ACTN2, actinin, alpha 2, Equus caballus

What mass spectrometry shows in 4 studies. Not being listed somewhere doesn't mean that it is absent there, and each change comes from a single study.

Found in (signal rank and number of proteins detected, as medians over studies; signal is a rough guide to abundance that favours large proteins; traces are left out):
superficial digital flexor tendon  #190 of 4600 (1 study)
common digital extensor tendon  #180 of 3800 (1 study)
deep digital flexor tendon  #180 of 3900 (1 study)
right ventricle  #470 of 4600 (1 study)
left ventricle  #640 of 3600 (2 studies, 310 to 970)
right atrium  #820 of 3900 (2 studies, 630 to 1000)
left atrium  #820 of 3100 (3 studies, 450 to 860)